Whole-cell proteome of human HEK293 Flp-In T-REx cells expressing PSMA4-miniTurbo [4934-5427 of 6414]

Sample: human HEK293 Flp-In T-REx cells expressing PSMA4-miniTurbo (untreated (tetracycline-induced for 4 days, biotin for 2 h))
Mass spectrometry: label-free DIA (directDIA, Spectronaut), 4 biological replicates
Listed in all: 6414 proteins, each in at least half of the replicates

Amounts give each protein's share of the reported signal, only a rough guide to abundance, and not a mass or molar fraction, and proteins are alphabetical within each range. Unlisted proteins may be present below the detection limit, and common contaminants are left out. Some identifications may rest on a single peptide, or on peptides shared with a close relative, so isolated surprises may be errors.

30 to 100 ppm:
ABCB6 (ATP-binding cassette sub-family B member 6); ABCB8 (Mitochondrial potassium channel ATP-binding subunit); ABL2 (Tyrosine-protein kinase ABL2); ABLIM1 (Actin-binding LIM protein 1); ABR (Active breakpoint cluster region-related protein); ABRAXAS1 (BRCA1-A complex subunit Abraxas 1); ACAP2 (Arf-GAP with coiled-coil, ANK repeat and PH domain-containing protein 2); ACSS2 (Acetyl-coenzyme A synthetase, cytoplasmic); ADA (Adenosine deaminase); ADAM15 (Disintegrin and metalloproteinase domain-containing protein 15); ADGRL2 (Adhesion G protein-coupled receptor L2); AFF4 (AF4/FMR2 family member 4); AGO1 (Protein argonaute-1); AGO2 (Protein argonaute-2); AGTPBP1 (Cytosolic carboxypeptidase 1); AHCTF1 (Protein ELYS); AKAP10 (A-kinase anchor protein 10, mitochondrial); AKIRIN2 (Akirin-2); ALKBH2 (DNA oxidative demethylase ALKBH2); ALKBH3 (Alpha-ketoglutarate-dependent dioxygenase alkB homolog 3); ANAPC11 (Anaphase-promoting complex subunit 11); ANK2 (Ankyrin-2); ANKRD13A (Ankyrin repeat domain-containing protein 13A); ANKRD16 (Ankyrin repeat domain-containing protein 16); ANKRD27 (Ankyrin repeat domain-containing protein 27); ANKRD28 (Serine/threonine-protein phosphatase 6 regulatory ankyrin repeat subunit A); ANKS1A (Ankyrin repeat and SAM domain-containing protein 1A).
ANLN (Anillin); APLP2 (Amyloid beta precursor like protein 2); APOBEC3F (DNA dC->dU-editing enzyme APOBEC-3F); ARFGEF2 (Brefeldin A-inhibited guanine nucleotide-exchange protein 2); ARFIP2 (Arfaptin-2); ARHGAP19 (Rho GTPase-activating protein 19); ARHGAP8 (Rho GTPase-activating protein 8); ARHGEF16 (Rho guanine nucleotide exchange factor 16); ARID2 (AT-rich interactive domain-containing protein 2); ARMH3 (Armadillo-like helical domain-containing protein 3); ARNT (Aryl hydrocarbon receptor nuclear translocator); AS3MT (Arsenite methyltransferase); ASNSD1 (Asparagine synthetase domain-containing protein 1); ATAD5 (ATPase family AAA domain-containing protein 5); ATG101 (Autophagy-related protein 101); ATG13 (Autophagy-related protein 13); ATG2A (Autophagy-related protein 2 homolog A); ATG2B (Autophagy-related protein 2 homolog B); ATL2 (Atlastin-2); ATP13A3 (Polyamine-transporting ATPase 13A3); ATR (Serine/threonine-protein kinase ATR); ATRX (Transcriptional regulator ATRX); AVL9 (Late secretory pathway protein AVL9 homolog); BAG1 (BAG family molecular chaperone regulator 1); BAZ1A (Bromodomain adjacent to zinc finger domain protein 1A); BBS4 (BBSome complex member BBS4); BCL2L11 (Bcl-2-like protein 11).
BCL2L13 (Bcl-2-like protein 13); BCOR (BCL-6 corepressor); BCR (Breakpoint cluster region protein); BIRC5 (Baculoviral IAP repeat-containing protein 5); BLOC1S6 (Biogenesis of lysosome-related organelles complex 1 subunit 6); BLTP3A (Bridge-like lipid transfer protein family member 3A); BMI1 (Polycomb complex protein BMI-1); BORCS7 (BLOC-1-related complex subunit 7); C16orf87 (UPF0547 protein C16orf87); C1orf50 (Uncharacterized protein C1orf50); CACNA2D1 (Voltage-dependent calcium channel subunit alpha-2/delta-1); CALCOCO1 (Calcium-binding and coiled-coil domain-containing protein 1); CAMK1 (Calcium/calmodulin-dependent protein kinase type 1); CAMK1D (Calcium/calmodulin-dependent protein kinase type 1D); CAMK2G (Calcium/calmodulin-dependent protein kinase type II subunit gamma); CAMK4 (Calcium/calmodulin-dependent protein kinase type IV); CAMSAP2 (Calmodulin-regulated spectrin-associated protein 2); CCDC137 (Coiled-coil domain-containing protein 137); CCDC77 (Coiled-coil domain-containing protein 77); CCNDBP1 (Cyclin-D1-binding protein 1); CCNH (Cyclin-H); CCNL2 (Cyclin-L2); CD44 (CD44 antigen); CD99L2 (CD99 antigen-like protein 2); CDC42BPB (Serine/threonine-protein kinase MRCK beta); CDC42EP1 (Cdc42 effector protein 1); CDCA2 (Cell division cycle-associated protein 2).
CDCA7L (Cell division cycle-associated 7-like protein); CDS1 (Phosphatidate cytidylyltransferase 1); CDYL (Chromodomain Y-like protein); CEMIP2 (Cell surface hyaluronidase CEMIP2); CENPF (Centromere protein F); CEP85 (Centrosomal protein of 85 kDa); CEP97 (Centrosomal protein of 97 kDa); CFAP97 (Cilia- and flagella-associated protein 97); CHD6 (Chromodomain-helicase-DNA-binding protein 6); CIBAR1 (CBY1-interacting BAR domain-containing protein 1); CIR1 (Corepressor interacting with RBPJ 1); CIZ1 (Cip1-interacting zinc finger protein); CLCC1 (Chloride channel CLIC-like protein 1); CNPY4 (Protein canopy homolog 4); COL6A1 (Collagen alpha-1(VI) chain); COMMD1 (COMM domain-containing protein 1); COMMD10 (COMM domain-containing protein 10); CORO1A (Coronin-1A); CRELD1 (Protein disulfide isomerase CRELD1); CRIPT (Cysteine-rich PDZ-binding protein); CRTC2 (CREB-regulated transcription coactivator 2); CSPP1 (Centrosome and spindle pole-associated protein 1); CTDP1 (RNA polymerase II subunit A C-terminal domain phosphatase); CWC25 (Pre-mRNA-splicing factor CWC25 homolog); CXXC1 (CXXC-type zinc finger protein 1); CYBC1 (Cytochrome b-245 chaperone 1); DAG1 (Dystroglycan 1).
DAGLB (Diacylglycerol lipase-beta); DCAF15 (DDB1- and CUL4-associated factor 15); DDHD2 (Triacylglycerol hydrolase DDHD2); DENND4C (DENN domain-containing protein 4C); DGCR8 (Microprocessor complex subunit DGCR8); DHRS11 (Dehydrogenase/reductase SDR family member 11); DHRS13 (Dehydrogenase/reductase SDR family member 13); DIAPH3 (Protein diaphanous homolog 3); DMXL1 (DmX-like protein 1); DNA2 (DNA replication ATP-dependent helicase/nuclease DNA2); DNAJC13 (DnaJ homolog subfamily C member 13); DNAJC5 (DnaJ homolog subfamily C member 5); DNAJC6 (Auxilin); DNMBP (Dynamin-binding protein); DOCK11 (Dedicator of cytokinesis protein 11); DOCK4 (Dedicator of cytokinesis protein 4); DPH7 (Diphthine methyltransferase); DPP8 (Dipeptidyl peptidase 8); DROSHA (Ribonuclease 3); DSC2 (Desmocollin-2); DSN1 (Kinetochore-associated protein DSN1 homolog); DST (Dystonin); DYNC2I2 (Cytoplasmic dynein 2 intermediate chain 2); E2F6 (Transcription factor E2F6); EAPP (E2F-associated phosphoprotein); ECE1 (Endothelin-converting enzyme 1); EEFSEC (Selenocysteine-specific elongation factor).
EFL1 (Elongation factor-like GTPase 1); EFNB1 (Ephrin-B1); EHMT2 (Histone-lysine N-methyltransferase EHMT2); EIF2AK4 (eIF-2-alpha kinase GCN2); EMB (Embigin); EMC10 (ER membrane protein complex subunit 10); EMC8 (ER membrane protein complex subunit 8); EP300 (Histone acetyltransferase p300); EPHA2 (Ephrin type-A receptor 2); ERC1 (ELKS/Rab6-interacting/CAST family member 1); ERCC6L (DNA excision repair protein ERCC-6-like); ERICH5 (Glutamate-rich protein 5); EYA3 (Protein phosphatase EYA3); FAM177A1 (Protein FAM177A1); FAM210A (Protein FAM210A); FAM221A (Protein FAM221A); FAM83D (Protein FAM83D); FAM8A1 (Protein FAM8A1); FBN2 (Fibrillin-2); FBXO21 (F-box only protein 21); FBXO5 (F-box only protein 5); FCGRT (IgG receptor FcRn large subunit p51); FEM1B (Protein fem-1 homolog B); FHIT (Bis(5'-adenosyl)-triphosphatase); FIGNL1 (Fidgetin-like protein 1); FITM2 (Acyl-coenzyme A diphosphatase FITM2); FKBP15 (FK506-binding protein 15).
FOXO3 (Forkhead box protein O3); FPGT (Fucose-1-phosphate guanylyltransferase); FRYL (Protein furry homolog-like); FYCO1 (FYVE and coiled-coil domain-containing protein 1); GAB1 (GRB2-associated-binding protein 1); GCC2 (GRIP and coiled-coil domain-containing protein 2); GDAP2 (Ganglioside-induced differentiation-associated protein 2); GIT2 (ARF GTPase-activating protein GIT2); GLT8D1 (Glycosyltransferase 8 domain-containing protein 1); GOLGA5 (Golgin subfamily A member 5); GOLIM4 (Golgi integral membrane protein 4); GPALPP1 (GPALPP motifs-containing protein 1); GPAT3 (Glycerol-3-phosphate acyltransferase 3); GPAT4 (Glycerol-3-phosphate acyltransferase 4); GPATCH8 (G patch domain-containing protein 8); GPRIN1 (G protein-regulated inducer of neurite outgrowth 1); GSE1 (Genetic suppressor element 1); GTPBP6 (Putative GTP-binding protein 6); HDHD3 (Haloacid dehalogenase-like hydrolase domain-containing protein 3); HEATR6 (HEAT repeat-containing protein 6); HERC2 (E3 ubiquitin-protein ligase HERC2); HIC2 (Hypermethylated in cancer 2 protein); HID1 (Protein HID1); HMG20A (High mobility group protein 20A); HMGA2 (High mobility group protein HMGI-C); HYCC1 (Hyccin); IFRD2 (Interferon-related developmental regulator 2).
IMPA2 (Inositol monophosphatase 2); ING1 (Inhibitor of growth protein 1); ING3 (Inhibitor of growth protein 3); INO80C (INO80 complex subunit C); INSR (Insulin receptor); INTS2 (Integrator complex subunit 2); INTS4 (Integrator complex subunit 4); INTS6 (Integrator complex subunit 6); IPO13 (Importin-13); IQGAP3 (Ras GTPase-activating-like protein IQGAP3); IQSEC1 (IQ motif and SEC7 domain-containing protein 1); IRAK4 (Interleukin-1 receptor-associated kinase 4); IRS2 (Insulin receptor substrate 2); ISCU (Iron-sulfur cluster assembly enzyme ISCU); ITGA8 (Integrin alpha-8); ITPR1 (Inositol 1,4,5-trisphosphate-gated calcium channel ITPR1); ITPR3 (Inositol 1,4,5-trisphosphate-gated calcium channel ITPR3); ITPRIP (Inositol 1,4,5-trisphosphate receptor-interacting protein); ITSN2 (Intersectin-2); JPH1 (Junctophilin-1); JUN (Transcription factor Jun); KAT8 (Histone acetyltransferase KAT8); KBTBD7 (Kelch repeat and BTB domain-containing protein 7); KDM5A (Lysine-specific demethylase 5A); KDM5C (Lysine-specific demethylase 5C); KIDINS220 (Kinase D-interacting substrate of 220 kDa); KIF18B (Kinesin-like protein KIF18B).
KIF1C (Kinesin-like protein KIF1C); KIF5C (Kinesin heavy chain isoform 5C); KIF7 (Kinesin-like protein KIF7); KIFAP3 (Kinesin-associated protein 3); KLHDC4 (Kelch domain-containing protein 4); KLHL11 (Kelch-like protein 11); KMT2D (Histone-lysine N-methyltransferase 2D); KPNA5 (Importin subunit alpha-6); KPTN (KICSTOR complex protein kaptin); L3MBTL3 (Lethal(3)malignant brain tumor-like protein 3); LPCAT4 (Lysophospholipid acyltransferase LPCAT4); LRSAM1 (E3 ubiquitin-protein ligase LRSAM1); LYRM4 (LYR motif-containing protein 4); LZTR1 (Leucine-zipper-like transcriptional regulator 1); MACROH2A1 (Core histone macro-H2A.1); MAGED1 (Melanoma-associated antigen D1); MAGI1 (Membrane-associated guanylate kinase, WW and PDZ domain-containing protein 1); MALT1 (Mucosa-associated lymphoid tissue lymphoma translocation protein 1); MAP1A (Microtubule-associated protein 1A); MAP2K5 (Dual specificity mitogen-activated protein kinase kinase 5); MAP3K20 (Mitogen-activated protein kinase kinase kinase 20); MAP3K7 (Mitogen-activated protein kinase kinase kinase 7); MAP4K4 (Mitogen-activated protein kinase kinase kinase kinase 4); MCC (Colorectal mutant cancer protein); MCCC1 (Methylcrotonoyl-CoA carboxylase subunit alpha, mitochondrial); MCM3AP (Germinal-center associated nuclear protein); MCRIP2 (MAPK regulated corepressor interacting protein 2).
MCUB (Calcium uniporter regulatory subunit MCUb, mitochondrial); MDK (Midkine); MED11 (Mediator of RNA polymerase II transcription subunit 11); MED12 (Mediator of RNA polymerase II transcription subunit 12); MED14 (Mediator of RNA polymerase II transcription subunit 14); MED16 (Mediator of RNA polymerase II transcription subunit 16); MED21 (Mediator of RNA polymerase II transcription subunit 21); MED24 (Mediator of RNA polymerase II transcription subunit 24); MED8 (Mediator of RNA polymerase II transcription subunit 8); MET (Hepatocyte growth factor receptor); METTL14 (N(6)-adenosine-methyltransferase non-catalytic subunit METTL14); METTL15 (12S rRNA N(4)-cytidine methyltransferase METTL15); METTL25 (Probable methyltransferase-like protein 25); MIB1 (E3 ubiquitin-protein ligase MIB1); MID1 (E3 ubiquitin-protein ligase Midline-1); MIF4GD (MIF4G domain-containing protein); MINK1 (Misshapen-like kinase 1); MKRN2 (E3 ubiquitin-protein ligase makorin-2); MLLT1 (Protein ENL); MLST8 (Target of rapamycin complex subunit LST8); MMACHC (Cyanocobalamin reductase / alkylcobalamin dealkylase); MPHOSPH8 (M-phase phosphoprotein 8); MRPL51 (Large ribosomal subunit protein mL51); MSRB3 (Methionine-R-sulfoxide reductase B3); MTFR1 (Mitochondrial fission regulator 1); MTG1 (Mitochondrial ribosome-associated GTPase 1); MYCBP2 (E3 ubiquitin-protein ligase MYCBP2).
MYO18A (Unconventional myosin-XVIIIa); MYO19 (Unconventional myosin-XIX); N4BP1 (NEDD4-binding protein 1); NAGA (Alpha-N-acetylgalactosaminidase); NBAS (NBAS subunit of NRZ tethering complex); NBEA (Neurobeachin); NCEH1 (Neutral cholesterol ester hydrolase 1); NCK2 (Cytoplasmic protein NCK2); NCOA6 (Nuclear receptor coactivator 6); NEK1 (Serine/threonine-protein kinase Nek1); NEK3 (Serine/threonine-protein kinase Nek3); NF2 (Merlin); NFIA (Nuclear factor 1 A-type); NFKB2 (Nuclear factor NF-kappa-B p100 subunit); NFKBIB (NF-kappa-B inhibitor beta); NGDN (Neuroguidin); NHEJ1 (Non-homologous end-joining factor 1); NHSL3 (NHS-like protein 3); NKIRAS1 (NF-kappa-B inhibitor-interacting Ras-like protein 1); NPTX1 (Neuronal pentraxin-1); NRDE2 (Nuclear exosome regulator NRDE2); NRM (Nurim); NSD2 (Histone-lysine N-methyltransferase NSD2); NSD3 (Histone-lysine N-methyltransferase NSD3); NSL1 (Kinetochore-associated protein NSL1 homolog); NSRP1 (Nuclear speckle splicing regulatory protein 1); NUCKS1 (Nuclear ubiquitous casein and cyclin-dependent kinase substrate 1).
NUDT11 (Diphosphoinositol polyphosphate phosphohydrolase 3-beta); NUS1 (Dehydrodolichyl diphosphate synthase complex subunit NUS1); ODR4 (Protein odr-4 homolog); P3H4 (Endoplasmic reticulum protein SC65); PAK1IP1 (p21-activated protein kinase-interacting protein 1); PALS1 (Protein PALS1); PANK1 (Pantothenate kinase 1); PANK3 (Pantothenate kinase 3); PARD3 (Partitioning defective 3 homolog); PARS2 (Probable proline--tRNA ligase, mitochondrial); PBX1 (Pre-B-cell leukemia transcription factor 1); PCCA (Propionyl-CoA carboxylase alpha chain, mitochondrial); PCF11 (Pre-mRNA cleavage complex 2 protein Pcf11); PCNT (Pericentrin); PDCL (Phosducin-like protein); PFKFB2 (6-phosphofructo-2-kinase/fructose-2,6-bisphosphatase 2); PGAP4 (GPI-N-acetylgalactosamine transferase PGAP4); PHACTR2 (Phosphatase and actin regulator 2); PIMREG (Protein PIMREG); PIP5K1A (Phosphatidylinositol 4-phosphate 5-kinase type-1 alpha); PKNOX1 (Homeobox protein PKNOX1); PKP4 (Plakophilin-4); PLCB3 (1-phosphatidylinositol 4,5-bisphosphate phosphodiesterase beta-3); PLEKHF2 (Pleckstrin homology domain-containing family F member 2); PLPP6 (Polyisoprenoid diphosphate/phosphate phosphohydrolase PLPP6); PLXNA2 (Plexin-A2); PMS1 (PMS1 protein homolog 1).
PNPLA2 (Patatin-like phospholipase domain-containing protein 2); POM121 (Nuclear envelope pore membrane protein POM 121); POP5 (Ribonuclease P/MRP protein subunit POP5); PPFIBP1 (Liprin-beta-1); PPHLN1 (Periphilin-1); PPIP5K2 (Inositol hexakisphosphate and diphosphoinositol-pentakisphosphate kinase 2); PPM1A (Protein phosphatase 1A); PPM1E (Protein phosphatase 1E); PPM1L (Protein phosphatase 1L); PPP1R13B (Apoptosis-stimulating of p53 protein 1); PPP1R14A (Protein phosphatase 1 regulatory subunit 14A); PPP1R14C (Protein phosphatase 1 regulatory subunit 14C); PPP1R3D (Protein phosphatase 1 regulatory subunit 3D); PRKCD (Protein kinase C delta type); PRKG1 (cGMP-dependent protein kinase 1); PRKRIP1 (PRKR-interacting protein 1); PRNP (Major prion protein); PROSER1 (Proline and serine-rich protein 1); PROSER2 (Proline and serine-rich protein 2); PRUNE1 (Exopolyphosphatase PRUNE1); PTPN12 (Tyrosine-protein phosphatase non-receptor type 12); PTPN13 (Tyrosine-protein phosphatase non-receptor type 13); PTPRA (Receptor-type tyrosine-protein phosphatase alpha); PTPRK (Receptor-type tyrosine-protein phosphatase kappa); PUM2 (Pumilio homolog 2); PUS7L (Pseudouridylate synthase PUS7L); PYROXD1 (Pyridine nucleotide-disulfide oxidoreductase domain-containing protein 1).
RAB3IP (Rab-3A-interacting protein); RALGAPA1 (Ral GTPase-activating protein subunit alpha-1); RANGRF (Ran guanine nucleotide release factor); RBM4B (RNA-binding protein 4B); RBM6 (RNA-binding protein 6); RECQL5 (ATP-dependent DNA helicase Q5); RNF123 (E3 ubiquitin-protein ligase RNF123); RNF138 (E3 ubiquitin-protein ligase RNF138); RNF213 (E3 ubiquitin-protein ligase RNF213); RNF220 (E3 ubiquitin-protein ligase RNF220); RNF5 (E3 ubiquitin-protein ligase RNF5); RPF2 (Ribosome production factor 2 homolog); RPS6KB2 (Ribosomal protein S6 kinase beta-2); RRP7A (Ribosomal RNA-processing protein 7 homolog A); RTN1 (Reticulon-1); RUFY2 (RUN and FYVE domain-containing protein 2); SALL2 (Sal-like protein 2); SASS6 (Spindle assembly abnormal protein 6 homolog); SCAND1 (SCAN domain-containing protein 1); SCAP (Sterol regulatory element-binding protein cleavage-activating protein); SCFD2 (Sec1 family domain-containing protein 2); SEL1L (Protein sel-1 homolog 1); SELENOO (Protein adenylyltransferase SelO, mitochondrial); SEPTIN3 (Neuronal-specific septin-3); SFXN3 (Sideroflexin-3); SIRT3 (NAD-dependent protein deacetylase sirtuin-3, mitochondrial); SIRT5 (NAD-dependent protein deacylase sirtuin-5, mitochondrial).
SIX4 (Homeobox protein SIX4); SLAIN1 (SLAIN motif-containing protein 1); SLC16A10 (Monocarboxylate transporter 10); SLC25A14 (Brain mitochondrial carrier protein 1); SLC30A5 (Proton-coupled zinc antiporter SLC30A5); SLC39A6 (Zinc transporter ZIP6); SLC4A7 (Sodium bicarbonate cotransporter 3); SLTM (SAFB-like transcription modulator); SMARCA1 (SWI/SNF-related matrix-associated actin-dependent regulator of chromatin subfamily A member 1); SMARCA2 (SWI/SNF-related matrix-associated actin-dependent regulator of chromatin subfamily A member 2); SMUG1 (Single-strand selective monofunctional uracil DNA glycosylase); SMYD3 (Histone-lysine N-methyltransferase SMYD3); SNRNP48 (U11/U12 small nuclear ribonucleoprotein 48 kDa protein); SNX30 (Sorting nexin-30); SOD2 (Superoxide dismutase [Mn], mitochondrial); SPATS2L (SPATS2-like protein); SPRTN (DNA-dependent metalloprotease SPRTN); SQLE (Squalene monooxygenase); SRSF8 (Serine/arginine-rich splicing factor 8); SSBP4 (Single-stranded DNA-binding protein 4); STAT2 (Signal transducer and activator of transcription 2); STEAP3 (Metalloreductase STEAP3); STIM1 (Stromal interaction molecule 1); STIM2 (Stromal interaction molecule 2); STX18 (Syntaxin-18); SUMO3 (Small ubiquitin-related modifier 3); SUN2 (SUN domain-containing protein 2).
SUPT7L (STAGA complex 65 subunit gamma); SYK (Tyrosine-protein kinase SYK); SYNRG (Synergin gamma); TADA1 (Transcriptional adapter 1); TAF5 (Transcription initiation factor TFIID subunit 5); TAF6 (Transcription initiation factor TFIID subunit 6); TAOK1 (Serine/threonine-protein kinase TAO1); TAP2 (Antigen peptide transporter 2); TARS3 (Threonine--tRNA ligase 2, cytoplasmic); TCEA2 (Transcription elongation factor A protein 2); TCEAL5/TCEAL6/TCEAL3 (Transcription elongation factor A protein-like 5); TCTN3 (Tectonic-3); TDP2 (Tyrosyl-DNA phosphodiesterase 2); TDRD3 (Tudor domain-containing protein 3); TDRD7 (Tudor domain-containing protein 7); TDRKH (Tudor and KH domain-containing protein); TEPSIN (AP-4 complex accessory subunit Tepsin); TERF2IP (Telomeric repeat-binding factor 2-interacting protein 1); TGOLN2 (Trans-Golgi network integral membrane protein 2); TLK2 (Serine/threonine-protein kinase tousled-like 2); TMEM106B (Transmembrane protein 106B); TMEM38B (Trimeric intracellular cation channel type B); TMEM9 (Proton-transporting V-type ATPase complex assembly regulator TMEM9); TMF1 (TATA element modulatory factor); TNIK (TRAF2 and NCK-interacting protein kinase); TOP3A (DNA topoisomerase 3-alpha); TOPBP1 (DNA topoisomerase 2-binding protein 1).
TOR3A (Torsin-3A); TP53I11 (Tumor protein p53-inducible protein 11); TRAFD1 (TRAF-type zinc finger domain-containing protein 1); TRAPPC11 (Trafficking protein particle complex subunit 11); TRAPPC12 (Trafficking protein particle complex subunit 12); TRAPPC6A (Trafficking protein particle complex subunit 6A); TRIO (Triple functional domain protein); TRIP4 (Activating signal cointegrator 1); TRMT13 (tRNA:m(4)X modification enzyme TRM13 homolog); TRMU (Mitochondrial tRNA-specific 2-thiouridylase 1); TSC2 (Tuberin); TSC22D2 (TSC22 domain family protein 2); TSPAN6 (Tetraspanin-6); TSPYL2 (Testis-specific Y-encoded-like protein 2); TTC28 (Tetratricopeptide repeat protein 28); TTC33 (Tetratricopeptide repeat protein 33); TTC7B (Tetratricopeptide repeat protein 7B); TTI1 (TELO2-interacting protein 1 homolog); TUT7 (Terminal uridylyltransferase 7); TYW3 (tRNA wybutosine-synthesizing protein 3 homolog); UBAP1 (Ubiquitin-associated protein 1); UGGT2 (UDP-glucose:glycoprotein glucosyltransferase 2); UHRF2 (E3 ubiquitin-protein ligase UHRF2); UIMC1 (BRCA1-A complex subunit RAP80); UNK (RING finger protein unkempt homolog); USE1 (Vesicle transport protein USE1); USP1 (Ubiquitin carboxyl-terminal hydrolase 1).
USP28 (Ubiquitin carboxyl-terminal hydrolase 28); USP3 (Ubiquitin carboxyl-terminal hydrolase 3); UTP11 (Probable U3 small nucleolar RNA-associated protein 11); UTP6 (U3 small nucleolar RNA-associated protein 6 homolog); VAV2 (Guanine nucleotide exchange factor VAV2); VCPIP1 (Deubiquitinating protein VCPIP1); VGLL4 (Transcription cofactor vestigial-like protein 4); VPS11 (Vacuolar protein sorting-associated protein 11 homolog); VPS39 (Vam6/Vps39-like protein); VPS41 (Vacuolar protein sorting-associated protein 41 homolog); VRK3 (Serine/threonine-protein kinase VRK3); VTI1A (Vesicle transport through interaction with t-SNAREs homolog 1A); WDR47 (WD repeat-containing protein 47); WDR75 (WD repeat-containing protein 75); WDR91 (WD repeat-containing protein 91); WDTC1 (WD and tetratricopeptide repeats protein 1); YOD1 (Ubiquitin thioesterase OTU1); ZCCHC8 (Zinc finger CCHC domain-containing protein 8); ZDHHC17 (Palmitoyltransferase ZDHHC17); ZEB1 (Zinc finger E-box-binding homeobox 1); ZFAND1 (AN1-type zinc finger protein 1); ZFYVE19 (Abscission/NoCut checkpoint regulator); ZFYVE27 (Protrudin); ZGPAT (Zinc finger CCCH-type with G patch domain-containing protein); ZKSCAN1 (Zinc finger protein with KRAB and SCAN domains 1); ZMYM1 (Zinc finger MYM-type protein 1); ZMYM2 (Zinc finger MYM-type protein 2).
ZMYM3 (Zinc finger MYM-type protein 3); ZNF346 (Zinc finger protein 346); ZNF512B (Zinc finger protein 512B); ZNF703 (Zinc finger protein 703); ZNF780A (Zinc finger protein 780A); ZSCAN18 (Zinc finger and SCAN domain-containing protein 18); ZSWIM8 (Zinc finger SWIM domain-containing protein 8); ZYG11B (Protein zyg-11 homolog B).